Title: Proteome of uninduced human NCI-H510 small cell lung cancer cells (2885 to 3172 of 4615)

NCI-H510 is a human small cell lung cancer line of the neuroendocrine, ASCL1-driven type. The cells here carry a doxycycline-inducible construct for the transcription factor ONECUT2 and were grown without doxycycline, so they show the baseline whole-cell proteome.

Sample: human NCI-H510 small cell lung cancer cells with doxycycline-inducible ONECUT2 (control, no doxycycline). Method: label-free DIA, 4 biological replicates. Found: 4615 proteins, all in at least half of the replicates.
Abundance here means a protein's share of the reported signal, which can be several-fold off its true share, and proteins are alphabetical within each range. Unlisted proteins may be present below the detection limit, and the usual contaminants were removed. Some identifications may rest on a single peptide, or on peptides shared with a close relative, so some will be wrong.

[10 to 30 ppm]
Aladin (AAAS)
BRISC complex subunit Abraxas 2 (ABRAXAS2)
Acyl-CoA-binding domain-containing protein 7 (ACBD7)
Actin maturation protease (ACTMAP)
Adhesion G-protein coupled receptor G1 (ADGRG1)
Guanidino acid hydrolase, mitochondrial (AGMAT)
Axin interactor, dorsalization-associated protein (AIDA)
Allograft inflammatory factor 1-like (AIF1L)
A-kinase anchor protein 10, mitochondrial (AKAP10)
A-kinase anchor protein 9 (AKAP9)
Methylmalonate-semialdehyde/malonate-semialdehyde dehydrogenase [acylating], mitochondrial (ALDH6A1)
Alpha-1,3/1,6-mannosyltransferase ALG2 (ALG2)
Ankyrin-2 (ANK2)
Ankyrin-3 (ANK3)
Anillin (ANLN)
AP-3 complex subunit delta-1 (AP3D1)
AP-3 complex subunit sigma-1 (AP3S1)
Rho guanine nucleotide exchange factor 19 (ARHGEF19)
Armadillo repeat-containing X-linked protein 4 (ARMCX4)
Actin-related protein 2/3 complex subunit 5 (ARPC5)
Beta-arrestin-2 (ARRB2)
Activating signal cointegrator 1 complex subunit 2 (ASCC2)
Histone chaperone ASF1A (ASF1A)
Renin receptor (ATP6AP2)
V-type proton ATPase 116 kDa subunit a 2 (ATP6V0A2)
ATP synthase mitochondrial F1 complex assembly factor 1 (ATPAF1)
Ataxin-10 (ATXN10)
Ataxin-2-like protein (ATXN2L)
Vesicle transport protein SEC20 (BNIP1)
Fanconi anemia group J protein (BRIP1)
Protein BUD31 homolog (BUD31)
C2 domain-containing protein 5 (C2CD5)
Calcium-binding protein 39 (CAB39)
Carbonyl reductase [NADPH] 3 (CBR3)
Coiled-coil domain-containing protein 112 (CCDC112)
Cyclin-L2 (CCNL2)
Centriolar coiled-coil protein of 110 kDa (CCP110)
Complement decay-accelerating factor (CD55)
Cadherin-2 (CDH2)
Cyclin-dependent kinase 7 (CDK7)
Cyclin-dependent kinase inhibitor 2A (CDKN2A)
CDKN2AIP N-terminal-like protein (CDKN2AIPNL)
Cell adhesion molecule CEACAM5 (CEACAM5)
Centromere protein C (CENPC)
Centromere protein X (CENPX)
Cilia- and flagella-associated protein 298 (CFAP298)
Charged multivesicular body protein 2b (CHMP2B)
Charged multivesicular body protein 4c (CHMP4C)
Charged multivesicular body protein 5 (CHMP5)
Charged multivesicular body protein 7 (CHMP7)
N-chimaerin (CHN1)
Cytoskeleton-associated protein 2 (CKAP2)
Putative lipid scramblase CLPTM1 (CLPTM1)
COX assembly mitochondrial protein 2 homolog (CMC2)
CCR4-NOT transcription complex subunit 10 (CNOT10)
Protein canopy homolog 4 (CNPY4)
Conserved oligomeric Golgi complex subunit 5 (COG5)
COMM domain-containing protein 6 (COMMD6)
Carnitine O-acetyltransferase (CRAT)
C-terminal-binding protein 2 (CTBP2)
Cathepsin Z (CTSZ)
Cullin-4B (CUL4B)
Spliceosome-associated protein CWC27 homolog (CWC27)
Uncharacterized protein CXorf38 (CXorf38)
Uncharacterized protein CXorf49 (CXorf49)
CXXC-type zinc finger protein 1 (CXXC1)
Cytoplasmic FMR1-interacting protein 1 (CYFIP1)
DDB1- and CUL4-associated factor 16 (DCAF16)
Probable ATP-dependent RNA helicase DDX49 (DDX49)
Derlin-1 (DERL1)
Dihydroorotate dehydrogenase (quinone), mitochondrial (DHODH)
Protein diaphanous homolog 1 (DIAPH1)
Exosome complex exonuclease RRP44 (DIS3)
Disks large-associated protein 4 (DLGAP4)
Distal membrane-arm assembly complex protein 2 (DMAC2)
DNL-type zinc finger protein (DNLZ)
Dipeptidyl peptidase 2 (DPP7)
Developmentally-regulated GTP-binding protein 2 (DRG2)
Endothelin-converting enzyme 1 (ECE1)
ER degradation-enhancing alpha-mannosidase-like protein 3 (EDEM3)
Laforin, isoform 9 (EPM2A)
Epidermal growth factor receptor substrate 15-like 1 (EPS15L1)
Exostosin-like 2 (EXTL2)
FAS-associated factor 1 (FAF1)
Constitutive coactivator of PPAR-gamma-like protein 1 (FAM120A)
F-box/LRR-repeat protein 15 (FBXL15)
F-box and WD repeat domain containing protein 10B (FBXW10B/FBXW10)
Squalene synthase (FDFT1)
Fibronectin (FN1)
Fructosamine-3-kinase (FN3K)
Glucose-6-phosphatase 3 (G6PC3)
Cyclin-G-associated kinase (GAK)
Glutamyl-tRNA(Gln) amidotransferase subunit B, mitochondrial (GATB)
Glutamine amidotransferase-like class 1 domain-containing protein 1 (GATD1)
PDZ domain-containing protein GIPC1 (GIPC1)
Guanine nucleotide-binding protein G(s) subunit alpha isoforms short (GNAS)
Golgin subfamily B member 1 (GOLGB1)
Golgi phosphoprotein 3-like (GOLPH3L)
Golgi-associated PDZ and coiled-coil motif-containing protein (GOPC)
Golgi SNAP receptor complex member 1 (GOSR1)
G patch domain-containing protein 4 (GPATCH4)
G-patch domain and KOW motifs-containing protein (GPKOW)
GPN-loop GTPase 1 (GPN1)
Integral membrane protein GPR180 (GPR180)
G-protein coupled receptor family C group 5 member C (GPRC5C)
Protein Aster-C (GRAMD1C)
Grainyhead-like protein 2 homolog (GRHL2)
Glutathione S-transferase theta-2 (GSTT2/GSTT2B)
General transcription factor IIH subunit 2 (GTF2H2/GTF2H2C)
Glucoside xylosyltransferase 1 (GXYLT1)
Histone H1.0 (H1-0)
Histidine--tRNA ligase, cytoplasmic (HARS1)
HCLS1-associated protein X-1 (HAX1)
Protein deacetylase HDAC6 (HDAC6)
Hepatocyte growth factor-regulated tyrosine kinase substrate (HGS)
HIRA-interacting protein 3 (HIRIP3)
HLA class I histocompatibility antigen, A alpha chain (HLA-A)
Histone PARylation factor 1 (HPF1)
Islet amyloid polypeptide (IAPP)
Integrator complex subunit 12 (INTS12)
Integrator complex subunit 3 (INTS3)
Importin-8 (IPO8)
Inosine triphosphate pyrophosphatase (ITPA)
Protein ITPRID2 (ITPRID2)
Junctional adhesion molecule C (JAM3)
Histone acetyltransferase KAT7 (KAT7)
Uncharacterized protein KIAA1143 (KIAA1143)
Kinesin-like protein KIF2C (KIF2C)
Chromosome-associated kinesin KIF4A (KIF4A)
Protein KTI12 homolog (KTI12)
tRNA wybutosine-synthesizing protein 4 (LCMT2)
DNA ligase 1 (LIG1)
LIM domain-containing protein 2 (LIMD2)
Lipase maturation factor 2 (LMF2)
Leucine-rich repeat-containing protein 57 (LRRC57)
E3 ubiquitin-protein ligase listerin (LTN1)
Melanoma-associated antigen C2 (MAGEC2)
Microtubule-associated protein 1 light chain 3 beta 2 (MAP1LC3B2/MAP1LC3B)
MAP7 domain-containing protein 3 (MAP7D3)
E3 ubiquitin-protein ligase MARCHF5 (MARCHF5)
Muscleblind-like protein 1 (MBNL1)
Muscleblind-like protein 2 (MBNL2)
Malate dehydrogenase, cytoplasmic (MDH1)
Male-enhanced antigen 1 (MEA1)
MTOR-associated protein MEAK7 (MEAK7)
Mediator of RNA polymerase II transcription subunit 10 (MED10)
Mediator of RNA polymerase II transcription subunit 16 (MED16)
Mediator of RNA polymerase II transcription subunit 25 (MED25)
Mediator of RNA polymerase II transcription subunit 29 (MED29)
7SK snRNA methylphosphate capping enzyme (MEPCE)
Protein Mis18-alpha (MIS18A)
ATPase MORC2 (MORC2)
Mitochondrial pyruvate carrier 2 (MPC2)
M-phase phosphoprotein 8 (MPHOSPH8)
Small ribosomal subunit protein uS14m (MRPS14)
Metallothionein-1F (MT1F)
S-methyl-5'-thioadenosine phosphorylase (MTAP)
Methylenetetrahydrofolate reductase (NADPH) (MTHFR)
Microtubule-associated tumor suppressor 1 (MTUS1)
E3 ubiquitin-protein ligase MYCBP2 (MYCBP2)
Unconventional myosin-VI (MYO6)
Nuclear cap-binding protein subunit 3 (NCBP3)
Acyl carrier protein, mitochondrial (NDUFAB1)
Complex I intermediate-associated protein 30, mitochondrial (NDUFAF1)
NADH dehydrogenase (ubiquinone) complex I, assembly factor 6 (NDUFAF6)
Nuclear factor 1 B-type (NFIB)
NF-kappa-B inhibitor-interacting Ras-like protein 2 (NKIRAS2)
Nucleoside diphosphate kinase homolog 7 (NME7)
RNA-binding protein NOB1 (NOB1)
Nucleolar protein 4 (NOL4/NOL4L)
Nucleolar protein 14 (NOP14)
RNA-binding protein Nova-1 (NOVA1)
Puromycin-sensitive aminopeptidase (NPEPPS)
Nurim (NRM)
Non-structural maintenance of chromosomes element 4 homolog A (NSMCE4A)
RNA cytosine C(5)-methyltransferase NSUN2 (NSUN2)
5-cytosine rRNA methyltransferase NSUN4 (NSUN4)
Nuclear pore complex protein Nup155 (NUP155)
NTF2-related export protein 1 (NXT1)
ORM1-like protein 3 (ORMDL3)
Protein OS-9 (OS9)
P antigen family member 5 (PAGE5)
Peptidyl-glycine alpha-amidating monooxygenase (PAM)
Poly [ADP-ribose] polymerase 2 (PARP2)
Probable proline--tRNA ligase, mitochondrial (PARS2)
Choline-phosphate cytidylyltransferase A (PCYT1A)
Peptide deformylase, mitochondrial (PDF)
PDZ and LIM domain protein 5 (PDLIM5)
Peroxisomal membrane protein 11B (PEX11B)
ATP-dependent 6-phosphofructokinase, platelet type (PFKP)
GPI-anchor transamidase component PIGS (PIGS)
Phosphatidylinositol transfer protein alpha isoform (PITPNA)
Plakophilin-3 (PKP3)
1-phosphatidylinositol 4,5-bisphosphate phosphodiesterase epsilon-1 (PLCE1)
Phosphomannomutase 2 (PMM2)
DNA-directed RNA polymerase III subunit RPC10 (POLR3K)
Protein phosphatase 1E (PPM1E)
Protein phosphatase 1H (PPM1H)
Protoporphyrinogen oxidase (PPOX)
Lysosomal thioesterase PPT2 (PPT2)
Peptidylprolyl isomerase domain and WD repeat-containing protein 1 (PPWD1)
Prostamide/prostaglandin F synthase (PRXL2B)
Pumilio homolog 2 (PUM2)
Ras-related protein Rab-18 (RAB18)
Ras-related protein Rab-3D (RAB3D)
Ras-related protein Rab-5A (RAB5A)
Retinoic acid-induced protein 1 (RAI1)
RasGAP-activating-like protein 1 (RASAL1)
E3 ubiquitin-protein ligase RBBP6 (RBBP6)
RNA-binding protein 7 (RBM7)
RAB11-binding protein RELCH (RELCH)
Replication factor C subunit 4 (RFC4)
MHC class II regulatory factor RFX1 (RFX1)
Rhomboid domain-containing protein 2 (RHBDD2)
Rapamycin-insensitive companion of mTOR (RICTOR)
E3 ubiquitin-protein ligase RNF114 (RNF114)
E3 ubiquitin-protein ligase RNF126 (RNF126)
RING-box protein 2 (RNF7)
Ribonuclease P protein subunit p25 (RPP25)
Ras-related GTP-binding protein A (RRAGA)
Protein S100-A13 (S100A13)
Small COPII coat GTPase SAR1B (SAR1B)
Protein strawberry notch homolog 1 (SBNO1)
Secretory carrier-associated membrane protein 4 (SCAMP4)
Lysosome membrane protein 2 (SCARB2)
Scavenger receptor cysteine-rich domain-containing protein SCART1 (SCART1)
Secretogranin-2 (SCG2)
Ethanolaminephosphotransferase 1 (SELENOI)
Leukocyte elastase inhibitor (SERPINB1)
SAGA-associated factor 29 (SGF29)
Zinc transporter 7 (SLC30A7)
SWI/SNF-related matrix-associated actin-dependent regulator of chromatin subfamily A containing DEAD/H box 1 (SMARCAD1)
Structural maintenance of chromosomes protein 1B (SMC1B)
Nonsense-mediated mRNA decay factor SMG9 (SMG9)
Sphingomyelin phosphodiesterase (SMPD1)
Protein-lysine N-trimethyltransferase SMYD5 (SMYD5)
Synaptosomal-associated protein 29 (SNAP29)
Sorting nexin-9 (SNX9)
Spermatogenesis-associated serine-rich protein 2 (SPATS2)
Kinetochore protein Spc24 (SPC24)
S1 RNA-binding domain-containing protein 1 (SRBD1)
SRSF protein kinase 2 (SRPK2)
Single-stranded DNA-binding protein 3 (SSBP3)
Signal transducer and activator of transcription 2 (STAT2)
STE20/SPS1-related proline-alanine-rich protein kinase (STK39)
Syntaxin-18 (STX18)
Sulfite oxidase, mitochondrial (SUOX)
Pre-mRNA-splicing factor SYF2 (SYF2)
TGF-beta-activated kinase 1 and MAP3K7-binding protein 1 (TAB1)
TATA-binding protein-associated factor 2N (TAF15)
Transcription initiation factor TFIID subunit 4 (TAF4)
Serine/threonine-protein kinase TBK1 (TBK1)
Trefoil factor 3 (TFF3)
THAP domain-containing protein 11 (THAP11)
Mitochondrial import inner membrane translocase subunit Tim10 B (TIMM10B)
Mitochondrial import inner membrane translocase subunit Tim17-B (TIMM17B)
Mitochondrial import inner membrane translocase subunit Tim22 (TIMM22)
Transketolase (TKT)
Transmembrane protein 185A (TMEM185A/TMEM185B)
Target of EGR1 protein 1 (TOE1)
TOM1-like protein 1 (TOM1L1)
DNA topoisomerase 3-alpha (TOP3A)
Trafficking protein particle complex subunit 5 (TRAPPC5)
TP53-regulated inhibitor of apoptosis 1 (TRIAP1)
E3 ubiquitin-protein ligase TRIM38 (TRIM38)
tRNA (adenine(58)-N(1))-methyltransferase, mitochondrial (TRMT61B)
Tetraspanin-6 (TSPAN6)
Tubulin alpha chain-like 3 (TUBAL3)
Ubiquitin-conjugating enzyme E2 D3 (UBE2D3)
Uracil-DNA glycosylase (UNG)
Upstream stimulatory factor 2 (USF2)
Ubiquitin carboxyl-terminal hydrolase 15 (USP15)
Probable U3 small nucleolar RNA-associated protein 11 (UTP11)
Vesicle-associated membrane protein 7 (VAMP7)
Guanine nucleotide exchange factor VAV2 (VAV2)
Vacuolar protein sorting-associated protein 26C (VPS26C)
Protein YIPF4 (YIPF4)
Protein YIPF6 (YIPF6)
Palmitoyltransferase ZDHHC20 (ZDHHC20)
Zinc finger homeobox protein 3 (ZFHX3)
Zinc finger Y-chromosomal protein (ZFY/ZFX)
Zinc finger MIZ domain-containing protein 1 (ZMIZ1)
Zinc finger MYND domain-containing protein 11 (ZMYND11)
Zinc finger protein 18 (ZNF18)
Zinc finger protein 512 (ZNF512)
Zinc finger protein 516 (ZNF516)
Zinc-regulated GTPase metalloprotein activator 1F (ZNG1F/ZNG1C/ZNG1E/…)
Protein ZNRD2 (ZNRD2)